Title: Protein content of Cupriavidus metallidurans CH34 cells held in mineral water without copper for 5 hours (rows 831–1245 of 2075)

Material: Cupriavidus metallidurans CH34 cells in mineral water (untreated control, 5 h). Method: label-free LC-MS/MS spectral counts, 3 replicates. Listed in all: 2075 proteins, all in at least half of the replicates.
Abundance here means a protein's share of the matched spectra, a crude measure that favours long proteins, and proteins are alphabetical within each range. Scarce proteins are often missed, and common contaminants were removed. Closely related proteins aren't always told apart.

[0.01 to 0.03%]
ahpD (Alkyl hydroperoxide reductase AhpD); aidB (Isovaleryl CoA dehydrogenase); alr (Alanine racemase); amn (AMP nucleosidase); anmK (Anhydro-N-acetylmuramic acid kinase); apt (Adenine phosphoribosyltransferase); aroE (Shikimate dehydrogenase (NADP(+))); aroQ (3-dehydroquinate dehydratase).
atpB (ATP synthase subunit a); bcsC (Cellulose synthase subunit C); bcsE (Probable protease involved in cellulose biosynthesis); bcsZ (Glucanase); bioA (Adenosylmethionine-8-amino-7-oxononanoate aminotransferase); bioB (Biotin synthase); btuR (Corrinoid adenosyltransferase); bzdA (Benzoate-CoA ligase family).
catC2 (Muconolactone Delta-isomerase); cbbE2 (Ribulose-phosphate 3-epimerase); cbbP (Phosphoribulokinase); cbiA (Cobyrinic acid a,c-diamide synthase); ccoO (Cbb3-type cytochrome oxidase, monoheme subunit II); cheB2 (Protein-glutamate methylesterase/protein-glutamine glutaminase 2); chnA (Cyclohexanol dehydrogenase (Protein belongs to CMGI-2)); cobT (Nicotinate-nucleotide--dimethylbenzimidazole phosphoribosyltransferase).
coxG (Carbon monoxide dehydrogenase accessory protein); coxI (Carbon monoxide dehydrogenase accessory protein); coxS (Putative carbon monoxide dehydrogenase, 2Fe-2S iron-sulfur small subunit); cstA (Starvation-induced protein involved in peptide utilization during carbon starvation); cyaY (Iron-sulfur cluster assembly protein CyaY); czcA (Cobalt-zinc-cadmium resistance protein CzcA); czcB (Cobalt-zinc-cadmium resistance protein CzcB); dapB (4-hydroxy-tetrahydrodipicolinate reductase).
darP (Dual-action ribosomal maturation protein DarP); dld (D-Lactate dehydrogenase (Cytochrome)); dmf (Peptide deformylase); dmpC (2-hydroxymuconic semialdehyde dehydrogenase (HMSD)(Protein belongs to CMGI-2)); dnaB (Replicative DNA helicase); dsbD (Thiol:disulfide interchange protein DsbD); elaB (Uncharacterized protein); emrA (Multidrug efflux system (MFS family)).
engB (Probable GTP-binding protein EngB); era (GTPase Era); fdxA (Ferredoxin); fnrL (Transcriptional regulator (Crp/Fnr family)); ftsK (DNA segregation ATPase ftsk/spoIIIE protein); gcvT (Aminomethyltransferase); glcF (Glycolate oxidase iron-sulfur subunit); glk (Glucokinase).
gloA (Aldoketomutase); gloB (Hydroxyacylglutathione hydrolase); gmhB (D,D-heptose 1,7-bisphosphate phosphatase); gmk (Guanylate kinase); gntK (Gluconokinase); gntT (Gluconaat transporter); gph (Phosphoglycolate phosphatase); grpE (Protein GrpE).
gspG (Type II secretion system core protein G); gst-1 (Glutathione S-transferase); h (Glutathione S-transferase); hemH (Ferrochelatase); hemY (Uncharacterized enzyme of heme biosynthesis); hisH (Imidazole glycerol phosphate synthase subunit HisH); hisI (Phosphoribosyl-AMP cyclohydrolase); hmvB (Heavy metal cation tricomponent efflux, membrane fusion protein HmvB (CzcB-like)).
hoxO (Hydrogenase expression/formation protein); hoxQ (HoxQ protein involved in nickel incorporation into hydrogenase-1 proteins(Belongs to CMGI-2)); hoxW (((NiFe) hydrogenase C-terminal protease)); hoxX (Hydrogenase maturation factor hoxX); hrcA (Heat-inducible transcription repressor HrcA); hscA (Chaperone protein HscA homolog); hslO (Heat shock protein (Hsp33-like)); hyi1 (Hydroxypyruvate isomerase).
hypB1 (HypB1 GTP hydrolase involved in nickel liganding into hydrogenases (CMGI-2)); ispB (Octaprenyl diphosphate synthase); ispF (2-C-methyl-D-erythritol 2,4-cyclodiphosphate synthase); ldcA (L,D-carboxypeptidase A); ldh (L-Lactate dehydrogenase); livG1 (Leucine/isoleucine/valine transporter subunit ATP-binding component of ABC superfamily); livG2 (Leucine/isoleucine/valine transporter subunit, ATP-binding component of ABC superfamily); lldP (L-lactate permease).
lolD (Lipoprotein-releasing system ATP-binding protein LolD); lpxC (UDP-3-O-acyl-N-acetylglucosamine deacetylase); ltaA (L-threonine aldolase); matB (Acyl-CoA synthetase (AMP-forming)/AMP-acid ligase II); mdoG (Glucans biosynthesis protein G); mdtA (Multidrug efflux system, subunit A); metN (Methionine import ATP-binding protein MetN); mhpD2 (2-Oxopent-4-enoate hydratase).
minC (Probable septum site-determining protein MinC); mltA (Murein hydrolase A); mltB (Membrane-bound lytic murein transglycosylase B); mmfR (Two component transcriptional regulator, winged helix family (Tn6048)); mnmE (tRNA modification GTPase MnmE); moaC (Cyclic pyranopterin monophosphate synthase); mobB (Molybdopterin-guanine dinucleotide biosynthesis protein B); modE (DNA-binding transcriptional dual regulator).
moxR (ATPase, AAA_3 family MoxR-like ATPase); mraZ (Transcriptional regulator MraZ); msbA (ATP-dependent lipid A-core flippase); msrA (Peptide methionine sulfoxide reductase MsrA); murF (UDP-N-acetylmuramoyl-tripeptide--D-alanyl-D-alanine ligase); murG (UDP-N-acetylglucosamine--N-acetylmuramyl-(pentapeptide) pyrophosphoryl-undecaprenol N-acetylglucosamine transferase); nadC (Quinolinate phosphoribosyltransferase [decarboxylating]); nadE (Glutamine-dependent NAD(+) synthetase).
nadK (NAD kinase); ndh (FAD-dependent pyridine nucleotide-disulphide oxidoreductase); nrdJ (Vitamin B12-dependent ribonucleotide reductase); nuoE (NADH dehydrogenase chain E); nuoH (NADH-quinone oxidoreductase subunit H); nuoI (NADH-quinone oxidoreductase subunit I); nuoJ (NADH-quinone oxidoreductase subunit J); nuoL (NADH:ubiquinone oxidoreductase, membrane subunit L).
omlA (Outer membrane protein assembly factor BamE); otsA (Trehalose-6-phosphate synthase); oxc (Thiamine pyrophosphate enzyme-like TPP binding region); paaG (Acyl-CoA hydratase); parB (ParB involved in chromosome partitioning); parC (DNA topoisomerase 4 subunit A); patR (Transcriptional regulatory protein with helix-turn-helix motif, Fis-type (Belongs to CMGI-2)); pcaD (3-oxoadipate enol-lactonase).
pcm (L-isoaspartyl protein carboxyl methyltransferase); pcp1 (Pyrrolidone-carboxylate peptidase); pdhA (Pyruvate dehydrogenase E1 component subunit alpha); pepM (Phosphoenolpyruvate mutase); pgk1 (Phosphoglycerate kinase); pgl (6-phosphogluconolactonase); phaB3 (Acetoacetyl-CoA reductase); phcA (Transcriptional regulator, LysR-family).
phcR (Histidine kinase); phcS (Histidine kinase); phhR (Two component transcriptional regulator, winged helix family); phnC2 (Phosphonates import ATP-binding protein PhnC 2); phoL (Putative enzyme with nucleoside triphosphate hydrolase domain); pilB (Type IV pilus assembly protein PilB); pilC (Type IV pilus assembly protein PilC); pilF (Type IV pilus biogenesis protein PilF).
pilH (Type IV pilus response regulator PilH); pilM (Type IV pilus assembly protein PilM); pilU (PilU, Type IV pilus twitching motility protein); plcN2 (Phospholipase C); plsX (Phosphate acyltransferase); pncB (Nicotinate phosphoribosyltransferase); poxR (Transcriptional regulator of phenol hydroxylase genes, Fis family); ppd (Phosphonopyruvate decarboxylase).
prfB (Peptide chain release factor 2); prfC (Peptide chain release factor 3); prmA (Ribosomal protein L11 methyltransferase); prmB (50S ribosomal protein L3 glutamine methyltransferase); proA (Gamma-glutamyl phosphate reductase); proB (Glutamate 5-kinase); psd (Phosphatidylserine decarboxylase proenzyme); pstA (Phosphate transport system permease protein PstA).
ptsN (PTS IIA-like nitrogen-regulatory protein); purE (N5-carboxyaminoimidazole ribonucleotide mutase); purN (Phosphoribosylglycinamide formyltransferase); purU (Formyltetrahydrofolate deformylase); queC (7-cyano-7-deazaguanine synthase); queF (NADPH-dependent 7-cyano-7-deazaguanine reductase); rbn (UPF0761 membrane protein Rmet_1131); rdxB (4Fe-4S ferredoxin, iron-sulfur binding protein).
rfaF (ADP-heptose:LPS heptosyltransferase II); rhlE (RNA helicase); ribA (GTP cyclohydrolase-2); ribD (Riboflavin biosynthesis protein RibD); rimM (Ribosome maturation factor RimM); rimO (Ribosomal protein uS12 methylthiotransferase RimO); rlmB (23S rRNA (guanosine-2'-O-)-methyltransferase RlmB); rlmD (23S rRNA (uracil(1939)-C(5))-methyltransferase RlmD).
Rmet_0016 (CBS domain-containing protein); Rmet_0018 (Glutathione peroxidase); Rmet_0097 (SPOR domain-containing protein); Rmet_0101 (Putative metallo-beta-lactamase superfamily protein); Rmet_0108 (Acyl-CoA dehydrogenase, short-chain specific); Rmet_0123 (Outer membrane receptor, TonB dependent); Rmet_0138 (Transcriptional regulator, LysR-family); Rmet_0168 (PGDYG protein).
Rmet_0177 (Putative NAD-dependent epimerase/dehydratase); Rmet_0223 (Putative SAM-dependent methyltransferase); Rmet_0233 (Thiol-disulfide isomerase-like and thioredoxin-like protein); Rmet_0297 (Nucleotide-binding protein Rmet_0297); Rmet_0298 (Phosphate starvation-inducible protein PsiF); Rmet_0358 (NTP_transf_3 domain-containing protein); Rmet_0369 (ABC-type transporter, ATPase and permease components); Rmet_0435 (Predicted phosphotransferase to Ser/Thr protein kinases).
Rmet_0492 (zf-CHCC domain-containing protein); Rmet_0507 (Threonylcarbamoyl-AMP synthase); Rmet_0578 (ABC_trans_aux domain-containing protein); Rmet_0607 (Hydroxymethylglutaryl-CoA lyase); Rmet_0638 (Metallophosphoesterase); Rmet_0705 (ABC transporter-related protein); Rmet_0714 (DUF2059 domain-containing protein); Rmet_0798 (Putative Pirin-related protein).
Rmet_0808 (Tautomerase); Rmet_0862 (Uncharacterized protein); Rmet_0864 (DUF2252 domain-containing protein); Rmet_0877 (DUF4136 domain-containing protein); Rmet_0890 (Adenine deaminase); Rmet_0895 (Putative ABC-type tungstate transport system, permease component); Rmet_0901 (Transcriptional regulator, TetR/AcrR-family); Rmet_0920 (ABC-type transporter, periplasmic component: HAAT family).
Rmet_0980 (Lipoprotein transmembrane); Rmet_0984 (VWA domain-containing protein); Rmet_0993 (YhdP central domain-containing protein); Rmet_0997 (Lipoprotein); Rmet_1047 (CP_ATPgrasp_1 domain-containing protein); Rmet_1050 (Peptidase); Rmet_1061 (Acyl-CoA synthetase); Rmet_1067 (Class I SAM-dependent methyltransferase).
Rmet_1072 (JmjC domain-containing protein); Rmet_1157 (Hydrolase, alpha/beta fold family); Rmet_1183 (Conserved hypothetical signal peptide protein); Rmet_1195 (Histidine kinase); Rmet_1203 (Putative nitroreductase); Rmet_1217 (NUDIX hydrolase); Rmet_1306 (2-hydroxymuconic semialdehyde hydrolase (HMSH)-alpha/beta hydrolase superfamily (Belongs to CMGI-2)); Rmet_1392 (DUF1857 family protein).
Rmet_1427 (Cell division protein ZipA); Rmet_1452 (Putative phosphoenolpyruvate synthase regulatory protein); Rmet_1470 (7-cyano-7-deazaguanine synthase); Rmet_1479 (DUF4917 domain-containing protein); Rmet_1575 (Putative transporter fused subunits of ABC superfamily: ATP-binding components); Rmet_1589 (Ergothioneine biosynthesis protein EgtB); Rmet_1595 (DUF4136 domain-containing protein); Rmet_1641 (Cyclase family protein).
Rmet_1644 (Metallo-beta-lactamase-like protein); Rmet_1686 (RND efflux system, outer membrane lipoprotein, NodT); Rmet_1697 (Histidine kinase); Rmet_1700 (RNA-binding protein); Rmet_1791 (Efflux transporter, RND family, MFP subunit); Rmet_1798 (Activator of Hsp90 ATPase homologue 1/2-like C-terminal domain-containing protein); Rmet_1825 (Putative metallodependent hydrolase, TatD family); Rmet_1840 (Nucleoside-diphosphate-sugar epimerase).
Rmet_1844 (Macro domain-containing protein); Rmet_1851 (Short-chain dehydrogenase/reductase SDR); Rmet_1852 (Acyl-CoA dehydrogenase); Rmet_1945 (Amidase, hydantoinase/carbamoylase (Family)); Rmet_1971 (Uncharacterized protein); Rmet_2016 (Uncharacterized protein); Rmet_2047 (AFG1-like ATPase); Rmet_2063 (Rhodanese-related sulfurtransferase).
Rmet_2094 (NAD-dependent epimerase/dehydratase); Rmet_2095 (Phosphoribosyltransferase (PRTase)); Rmet_2121 (ABC-type transporter, ATPase component: NitT family); Rmet_2125 (L-carnitine dehydratase/bile acid-inducible protein); Rmet_2128 (Nucleoid-associated protein Rmet_2128); Rmet_2149 (Metallo-beta-lactamase family protein); Rmet_2163 (HTH cro/C1-type domain-containing protein); Rmet_2164 (KAP P-loop containing nucleoside triphosphate hydrolase).
Rmet_2242 (Uncharacterized protein); Rmet_2248 (Uncharacterized protein); Rmet_2340 (Nucleotidyltransferase); Rmet_2342 (Putative AAA ATPase, central region); Rmet_2419 (DUF4845 domain-containing protein); Rmet_2448 (LUD_dom domain-containing protein); Rmet_2462 (SPOR domain-containing protein); Rmet_2488 (Transcriptional regulator, GntR-family).
Rmet_2626 (DUF2782 domain-containing protein); Rmet_2632 (Uncharacterized protein); Rmet_2636 (Thioredoxin domain-containing protein); Rmet_2640 (Putative outer membrane biogenesis protein (YhjG-like)); Rmet_2657 (DUF3318 domain-containing protein); Rmet_2668 (AAA domain-containing protein); Rmet_2691 (AB hydrolase-1 domain-containing protein); Rmet_2728 (Glycosyl transferase, group 1).
Rmet_2764 (4Fe-4S ferredoxin, iron-sulfur binding protein); Rmet_2770 (Putative lipoprotein); Rmet_2771 (Translocation and assembly module TamB C-terminal domain-containing protein); Rmet_2820 (ABC-type transporter, periplasmic component: HAAT family); Rmet_2890 (Putative glyoxalase (Bleomycin resistance protein), dioxygenase superfamily); Rmet_2899 (Nucleotide-binding protein Rmet_2899); Rmet_2954 (Uncharacterized YceI-like periplasmic protein); Rmet_2984 (DUF937 domain-containing protein).
Rmet_3017 (Ferric reductase, Oxidoreductase FAD/NAD(P)-binding protein); Rmet_3040 (Thiamine biosynthesis protein ThiF); Rmet_3041 (Metallohydrolase); Rmet_3049 (Competence/damage-induced protein, CinA-like protein); Rmet_3056 (Exoribonuclease II (RNB)-family protein); Rmet_3062 (Thioredoxin-like protein); Rmet_3070 (Outer membrane lipoprotein); Rmet_3151 (Molybdopterin oxidoreductase).
Rmet_3191 (Ubiquinone biosynthesis hydroxylase, UbiH/UbiF/VisC/COQ6 family); Rmet_3202 (Uncharacterized protein); Rmet_3379 (Transcriptional regulator, AsnC/Lrp-family); Rmet_3442 (Acetylornithine deacetylase/succinyl-diaminopimelate desuccinylase related protein); Rmet_3485 (Putative glutamate--cysteine ligase 2); Rmet_3487 (Tetratricopeptide repeat protein); Rmet_3537 (Putative histone-lysine N-methyltransferase); Rmet_3560 (Histidine kinase).
Rmet_3561 (DUF4390 domain-containing protein); Rmet_3627 (Putative deoxygenase); Rmet_3670 (Short-chain dehydrogenase/reductase SDR); Rmet_3726 (WHy domain-containing protein); Rmet_3815 (L,D-TPase catalytic domain-containing protein); Rmet_3848 (Putative 3-demethylubiquinone-9 3-methyltransferase); Rmet_3896 (Thiamine pyrophosphate(TPP)-requiring enzyme); Rmet_3902 (Putative short-chain dehydrogenase).
Rmet_3946 (DUF3300 domain-containing protein); Rmet_3960 (DUF2252 domain-containing protein); Rmet_3967 (Putative response regulator of a two-component system); Rmet_3969 (Histidine kinase); Rmet_3974 (Putative diguanylate cyclase/phosphodiesterase); Rmet_3976 (ABC-type branched-chain amino acid transport systems, livK-like periplasmic component); Rmet_4030 (VOC domain-containing protein); Rmet_4132 (Dihydrolipoamide acetyltransferase component of pyruvate dehydrogenase complex).
Rmet_4194 (Amino acid processing enzyme (Aldolase or racemase)); Rmet_4196 (2-hydroxychromene-2-carboxylate isomerase); Rmet_4200 (Lipoprotein); Rmet_4362 (ATP-grasp domain-containing protein); Rmet_4546 (Transcriptional regulator HxlR family); Rmet_4563 (HTH-type transcriptional regulator MetR); Rmet_4571 (DUF1688 family protein); Rmet_4575 (Acyl-CoA dehydrogenase-like protein).
Rmet_4591 (Formyltransferase); Rmet_4643 (Lipoprotein); Rmet_4690 (Putative esterase of the alpha-beta hydrolase superfamily, Patatin-like phospholipase domain protein); Rmet_4745 (Short-chain dehydrogenase/reductase SDR); Rmet_4747 (CREA signal peptide protein); Rmet_4748 (Thioesterase superfamily); Rmet_4771 (Putative transcriptional regulator of the RpiR family); Rmet_4782 (Putative aldo/keto reductase, oxydireductase).
Rmet_4847 (Putative transporter, YidE/YbjL duplication); Rmet_4862 (ABM domain-containing protein); Rmet_4898 (Putative patatin-like phospholipase); Rmet_4925 (4-hydroxyphenylpyruvate dioxygenase, oxidoreductase protein); Rmet_4935 (Putative H-NS histon-like DNA-binding protein); Rmet_4945 (PRC domain-containing protein); Rmet_4957 (AB hydrolase-1 domain-containing protein); Rmet_5007 (Cell envelope biogenesis protein TolA).
Rmet_5012 (Cupin_2 domain-containing protein); Rmet_5065 (Activator of Hsp90 ATPase homologue 1/2-like C-terminal domain-containing protein); Rmet_5219 (Ysc84 domain-containing protein); Rmet_5267 (Putative alpha/beta hydrolase putative prolyl aminopeptidase); Rmet_5280 (Uncharacterized protein); Rmet_5339 (CsgG family protein Curli production assembly/transport component); Rmet_5352 (Uncharacterized protein); Rmet_5354 (DUF3300 domain-containing protein).
Rmet_5406 (Uncharacterized protein); Rmet_5433 (Short-chain alcohol dehydrogenase/3-hydroxy-2-methylbutyryl-CoA dehydrogenase); Rmet_5488 (ATP-dependent endonuclease); Rmet_5572 (Dyp-type peroxidase); Rmet_5583 (Lipoprotein); Rmet_5584 (Transmembrane protein); Rmet_5601 (Short-chain dehydrogenase/reductase SDR putative 3-oxoacyl-(Acyl-carrier-protein) reductase); Rmet_5638 (DUF4198 domain-containing protein).
Rmet_5695 (UPF0173 metal-dependent hydrolase Rmet_5695); Rmet_5743 (AMP-dependent synthetase and ligase, putative acetate-CoA ligase); Rmet_5768 (AMP-dependent synthetase and ligase putative o-succinylbenzoate-CoA ligase); Rmet_5883 (Putative oxidoreductase); Rmet_5936 (Putative monooxygenase with luciferase-like ATPase activity); Rmet_6257 (NACHT domain-containing protein); Rmet_6287 (Lipoprotein transmembrane); rnk (Regulator of nucleoside diphosphate kinase).
rph (Ribonuclease PH); rplR (Large ribosomal subunit protein uL18); rplW (Large ribosomal subunit protein uL23); rpmA (Large ribosomal subunit protein bL27); rpmF (Large ribosomal subunit protein bL32); rpmI (Large ribosomal subunit protein bL35); rpoN (RNA polymerase sigma-54 factor); rpoS (RNA polymerase sigma factor RpoS).
rpoX (Sigma 54 modulation protein, ribosome-associated); rpsU1 (Small ribosomal subunit protein bS21A); rseA (Anti-sigma factor, negative regulator of sigma24 activity); rsmH (Ribosomal RNA small subunit methyltransferase H); sdhC (Succinate dehydrogenase cytochrome b556 subunit); secY (Protein translocase subunit SecY); serB (O-phosphoserine phosphohydrolase); serB2 (Phosphoserine phosphatase).
sixA (Phosphohistidine phosphatase); slyD (Peptidylprolyl isomerase); soxA (SoxAX cytochrome complex subunit A); soxX (Sulfur oxidation protein (SoxX)); soxY (Sulfur oxidation protein (SoxY)); surE (5'-nucleotidase SurE); tas (Putative oxidoreductase, NADP(H)-dependent aldo-keto reductase); tatA (Sec-independent protein translocase protein TatA).
tauA (Taurine ABC-type transporter, periplasmic component); thiD (Bifunctional hydroxy-methylpyrimidine kinase and hydroxy-phosphomethylpyrimidine kinase); thiL (Thiamine-monophosphate kinase); thyA (Thymidylate synthase); tiaE (2-keto-D-gluconate reductase (Glyoxalate reductase) (2-ketoaldonate reductase)); tmoA (Toluene-4-monooxygenase system protein A (Belongs to CMGI-2)); tmoE (Toluene-4-monooxygenase system protein E (Belongs to CMGI-2)); tniB (NTP-binding protein TniB (Tn6048)).
trpA (Tryptophan synthase alpha chain); trpC (Indole-3-glycerol phosphate synthase); trpD (Anthranilate phosphoribosyltransferase); trpG (Bifunctional protein); tsaC (Alcohol dehydrogenase); ttg2 (Putative toluene tolerance family protein); ttk (Transcriptional regulator, TetR family); ttuC (D-malate dehydrogenase [decarboxylating]).
ubiB (Probable protein kinase UbiB); ubiG (Ubiquinone biosynthesis O-methyltransferase); ugpC (sn-glycerol-3-phosphate import ATP-binding protein UgpC); ugpQ (Glycerophosphodiester phosphodiesterase, cytosolic); upp (Uracil phosphoribosyltransferase); uspA7 (Universal stress protein); uvrD (DNA helicase); vsrB (Histidine kinase).
xthA2 (Exodeoxyribonuclease III); yadG (Putative transporter subunit: ATP-binding component of ABC superfamily); yaeL (Zinc metalloprotease); yajC (Sec translocon accessory complex subunit YajC); ybcJ (Putative RNA-binding protein); ydhD (Glutaredoxin); ydiU (Protein nucleotidyltransferase YdiU); yeaZ (O-Sialoglycoprotein endopeptidase).
yejF (Transporter subunits of ABC superfamily: ATP-binding component); yflS (Anion transporter); yggS (Pyridoxal phosphate homeostasis protein); ykgE (Putative hydroxyacid oxidoreductase (Fe-S centre)); ymdC (Putative hydrolase); yraL (Ribosomal RNA small subunit methyltransferase I); yrbD (Toluene transporter subunit: membrane component of ABC superfamily).